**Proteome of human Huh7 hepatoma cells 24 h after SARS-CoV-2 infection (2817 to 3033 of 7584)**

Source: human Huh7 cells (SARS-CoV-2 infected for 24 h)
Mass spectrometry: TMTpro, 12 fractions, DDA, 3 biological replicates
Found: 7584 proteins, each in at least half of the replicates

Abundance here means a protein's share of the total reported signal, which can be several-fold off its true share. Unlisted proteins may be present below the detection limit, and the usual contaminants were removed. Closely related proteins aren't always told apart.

Gene	Description	Abundance (ppm)
GLRX5	Glutaredoxin-related protein 5, mitochondrial	45
GFM2	Ribosome-releasing factor 2, mitochondrial	45
TRIP11	Thyroid receptor-interacting protein 11	45
TWNK	Twinkle mtDNA helicase	45
TRIM71	E3 ubiquitin-protein ligase TRIM71	45
DMD	Dystrophin	45
BAIAP2	BAR/IMD domain-containing adapter protein 2	45
REPS1	RalBP1-associated Eps domain-containing protein 1	45
HAGH	Hydroxyacylglutathione hydrolase, mitochondrial	45
ABLIM1	Actin-binding LIM protein 1	44
COPG2	Coatomer subunit gamma-2	44
BABAM2	BRISC and BRCA1-A complex member 2	44
LLPH	Protein LLP homolog	44
ZMAT2	Zinc finger matrin-type protein 2	44
TIMM21	Mitochondrial import inner membrane translocase subunit Tim21	44
COX20	Cytochrome c oxidase assembly protein COX20, mitochondrial	44
DCUN1D4	DCN1-like protein 4	44
MRPL27	Large ribosomal subunit protein bL27m	44
HEXIM1	Protein HEXIM1	44
MPV17	Mitochondrial inner membrane protein Mpv17	44
ZC3H4	Zinc finger CCCH domain-containing protein 4	44
COG3	Conserved oligomeric Golgi complex subunit 3	44
TPP1	Tripeptidyl-peptidase 1	44
HAX1	HCLS1-associated protein X-1	44
MRPL10	Large ribosomal subunit protein uL10m	44
FIBP	Acidic fibroblast growth factor intracellular-binding protein	44
SLC30A1	Proton-coupled zinc antiporter SLC30A1	44
AADAC	Arylacetamide deacetylase	44
UBA52	Ubiquitin-ribosomal protein eL40 fusion protein	44
UTP3	Something about silencing protein 10	43
MAP2K1	Dual specificity mitogen-activated protein kinase kinase 1	43
MRPS16	Small ribosomal subunit protein bS16m	43
CLNS1A	Methylosome subunit pICln	43
LAMTOR1	Ragulator complex protein LAMTOR1	43
NOMO2	BOS complex subunit NOMO2	43
ZBTB10	Zinc finger and BTB domain-containing protein 10	43
GCAT	2-amino-3-ketobutyrate coenzyme A ligase, mitochondrial	43
INTS13	Integrator complex subunit 13	43
PIGK	GPI-anchor transamidase	43
CHST13	Carbohydrate sulfotransferase 13	43
DPF2	Zinc finger protein ubi-d4	43
SETDB1	Histone-lysine N-methyltransferase SETDB1	43
DHODH	Dihydroorotate dehydrogenase (quinone), mitochondrial	43
MAZ	Myc-associated zinc finger protein	43
ORC4	Origin recognition complex subunit 4	43
PQBP1	Polyglutamine-binding protein 1	43
TASOR2	Protein TASOR 2	43
LSM7	U6 snRNA-associated Sm-like protein LSm7	43
FRG1	Protein FRG1	43
TBCD	Tubulin-specific chaperone D	43
CIAO1	Probable cytosolic iron-sulfur protein assembly protein CIAO1	43
KIF13B	Kinesin-like protein KIF13B	43
RDH13	Retinol dehydrogenase 13	43
MARCHF5	E3 ubiquitin-protein ligase MARCHF5	43
FBXO22	F-box only protein 22	43
RSU1	Ras suppressor protein 1	43
ZNF830	Zinc finger protein 830	43
PCSK9	Proprotein convertase subtilisin/kexin type 9	43
UBA3	NEDD8-activating enzyme E1 catalytic subunit	43
BANF1	Barrier-to-autointegration factor	43
YTHDC2	3'-5' RNA helicase YTHDC2	43
GET3	ATPase GET3	43
COG1	Conserved oligomeric Golgi complex subunit 1	43
CIZ1	Cip1-interacting zinc finger protein	42
PARD6B	Partitioning defective 6 homolog beta	42
ATP6AP1	V-type proton ATPase subunit S1	42
TBL1XR1	F-box-like/WD repeat-containing protein TBL1XR1	42
UBL4A	Ubiquitin-like protein 4A	42
FSAF1	40S small subunit processome assembly factor 1	42
CENPB	Major centromere autoantigen B	42
ZMYM2	Zinc finger MYM-type protein 2	42
ITPA	Inosine triphosphate pyrophosphatase	42
ATRN	Attractin	42
GADD45GIP1	Large ribosomal subunit protein mL64	42
VPS29	Vacuolar protein sorting-associated protein 29	42
RHOT2	Mitochondrial Rho GTPase 2	42
CKAP2	Cytoskeleton-associated protein 2	42
NAA25	N-alpha-acetyltransferase 25, NatB auxiliary subunit	42
IGSF1	Immunoglobulin superfamily member 1	42
GPAA1	GPI-anchor transamidase component GPAA1	42
KLC2	Kinesin light chain 2	42
ABCB10	ATP-binding cassette sub-family B member 10, mitochondrial	42
EXOC2	Exocyst complex component 2	42
ADGRL2	Adhesion G protein-coupled receptor L2	42
MAN1B1	Endoplasmic reticulum mannosyl-oligosaccharide 1,2-alpha-mannosidase	42
KYAT3	Kynurenine--oxoglutarate transaminase 3	42
HIC2	Hypermethylated in cancer 2 protein	42
WASHC5	WASH complex subunit 5	42
HSPA14	Heat shock 70 kDa protein 14	42
CD2BP2	CD2 antigen cytoplasmic tail-binding protein 2	41
MOSPD2	Motile sperm domain-containing protein 2	41
SERF2	Small EDRK-rich factor 2	41
CBX8	Chromobox protein homolog 8	41
CHD7	Chromodomain-helicase-DNA-binding protein 7	41
DCAF7	DDB1- and CUL4-associated factor 7	41
ADAM9	Disintegrin and metalloproteinase domain-containing protein 9	41
TOR1B	Torsin-1B	41
PPP1R8	Nuclear inhibitor of protein phosphatase 1	41
ATP6V1D	V-type proton ATPase subunit D	41
RABEP1	Rab GTPase-binding effector protein 1	41
LRWD1	Leucine-rich repeat and WD repeat-containing protein 1	41
KAT7	Histone acetyltransferase KAT7	41
SPECC1	Cytospin-B	41
ARG1	Arginase-1	41
TOE1	Target of EGR1 protein 1	41
CPPED1	Serine/threonine-protein phosphatase CPPED1	41
MRPL14	Large ribosomal subunit protein uL14m	41
ARL6IP5	PRA1 family protein 3	41
PTGFRN	Prostaglandin F2 receptor negative regulator	41
TBCB	Tubulin-folding cofactor B	41
CDK12	Cyclin-dependent kinase 12	41
THYN1	Thymocyte nuclear protein 1	41
CNOT2	CCR4-NOT transcription complex subunit 2	40
NELFB	Negative elongation factor B	40
HIRA	Protein HIRA	40
NID1	Nidogen-1	40
TTC38	Tetratricopeptide repeat protein 38	40
SURF4	Surfeit locus protein 4	40
PHF14	PHD finger protein 14	40
CFI	Complement factor I	40
CADM1	Cell adhesion molecule 1	40
MAPK14	Mitogen-activated protein kinase 14	40
NOM1	Nucleolar MIF4G domain-containing protein 1	40
MARS2	Methionine--tRNA ligase, mitochondrial	40
EXOC4	Exocyst complex component 4	40
XPNPEP3	Xaa-Pro aminopeptidase 3	40
RPA3	Replication protein A 14 kDa subunit	40
EPHX2	Bifunctional epoxide hydrolase 2	40
POLE	DNA polymerase epsilon catalytic subunit A	40
SLC37A4	Glucose-6-phosphate exchanger SLC37A4	40
CCS	Copper chaperone for superoxide dismutase	40
MRPS6	Small ribosomal subunit protein bS6m	40
PTBP2	Polypyrimidine tract-binding protein 2	40
RHOT1	Mitochondrial Rho GTPase 1	40
XPO4	Exportin-4	40
PIGU	GPI-anchor transamidase component PIGU	40
AP3M1	AP-3 complex subunit mu-1	40
WDR77	Methylosome protein WDR77	40
NCBP3	Nuclear cap-binding protein subunit 3	40
SMPDL3B	Acid sphingomyelinase-like phosphodiesterase 3b	40
OSBPL11	Oxysterol-binding protein-related protein 11	39
RREB1	Ras-responsive element-binding protein 1	39
COQ9	Ubiquinone biosynthesis protein COQ9, mitochondrial	39
TAOK2	Serine/threonine-protein kinase TAO2	39
GNAQ	Guanine nucleotide-binding protein G(q) subunit alpha	39
UIMC1	BRCA1-A complex subunit RAP80	39
POFUT2	GDP-fucose protein O-fucosyltransferase 2	39
UBAP2	Ubiquitin-associated protein 2	39
GNB1	Guanine nucleotide-binding protein G(I)/G(S)/G(T) subunit beta-1	39
GEMIN6	Gem-associated protein 6	39
ATP6V0A2	V-type proton ATPase 116 kDa subunit a 2	39
PPFIBP1	Liprin-beta-1	39
DHFR	Dihydrofolate reductase	39
UBA5	Ubiquitin-like modifier-activating enzyme 5	39
AURKB	Aurora kinase B	39
INF2	Inverted formin-2	39
MINPP1	Multiple inositol polyphosphate phosphatase 1	39
NDUFAB1	Acyl carrier protein, mitochondrial	39
ITGA1	Integrin alpha-1	39
BUD31	Protein BUD31 homolog	39
VAMP8	Vesicle-associated membrane protein 8	39
COX7B	Cytochrome c oxidase subunit 7B, mitochondrial	39
ERCC6L	DNA excision repair protein ERCC-6-like	39
IGF2	Insulin-like growth factor 2	39
ZC3H7B	Zinc finger CCCH domain-containing protein 7B	39
NGDN	Neuroguidin	39
CIP2A	Protein CIP2A	39
RBX1	E3 ubiquitin-protein ligase RBX1	39
ANO10	Anoctamin-10	39
CHDH	Choline dehydrogenase, mitochondrial	39
NAE1	NEDD8-activating enzyme E1 regulatory subunit	39
USP22	Ubiquitin carboxyl-terminal hydrolase 22	39
MRPL49	Large ribosomal subunit protein mL49	39
NOP10	H/ACA ribonucleoprotein complex subunit 3	39
GLUD2	Glutamate dehydrogenase 2, mitochondrial	39
FAHD2A	Oxaloacetate tautomerase FAHD2A, mitochondrial	39
EPS15	Epidermal growth factor receptor substrate 15	39
PI4KA	Phosphatidylinositol 4-kinase alpha	38
IPO11	Importin-11	38
EPCAM	Epithelial cell adhesion molecule	38
NIBAN2	Protein Niban 2	38
ZNF148	Zinc finger protein 148	38
RPF1	Ribosome production factor 1	38
POLR1C	DNA-directed RNA polymerases I and III subunit RPAC1	38
ZNF318	Zinc finger protein 318	38
EXOC1	Exocyst complex component 1	38
AFG2A	ATPase family gene 2 protein homolog A	38
VPS36	Vacuolar protein-sorting-associated protein 36	38
GNE	Bifunctional UDP-N-acetylglucosamine 2-epimerase/N-acetylmannosamine kinase	38
CNOT3	CCR4-NOT transcription complex subunit 3	38
FRRS1	Ferric-chelate reductase 1	38
SBF1	Myotubularin-related protein 5	38
TYMS	Thymidylate synthase	38
PFDN4	Prefoldin subunit 4	38
UBE2V2	Ubiquitin-conjugating enzyme E2 variant 2	38
NCDN	Neurochondrin	38
KIF20B	Kinesin-like protein KIF20B	38
RINT1	RAD50-interacting protein 1	38
WDR6	tRNA (34-2'-O)-methyltransferase regulator WDR6	38
RBM45	RNA-binding protein 45	38
NEPRO	Nucleolus and neural progenitor protein	38
MORF4L2	Mortality factor 4-like protein 2	38
SLC33A1	Acetyl-coenzyme A transporter 1	38
NDRG1	Protein NDRG1	38
MTA3	Metastasis-associated protein MTA3	38
TNS3	Tensin-3	38
STX3	Syntaxin-3	38
PIH1D1	PIH1 domain-containing protein 1	38
AP3S1	AP-3 complex subunit sigma-1	38
REV1	DNA repair protein REV1	38
PPP6R2	Serine/threonine-protein phosphatase 6 regulatory subunit 2	38
YTHDF1	YTH domain-containing family protein 1	38
MRPS11	Small ribosomal subunit protein uS11m	37
POGLUT2	Protein O-glucosyltransferase 2	37
PATL1	Protein PAT1 homolog 1	37
NUDCD3	NudC domain-containing protein 3	37
NUP42	Nucleoporin NUP42	37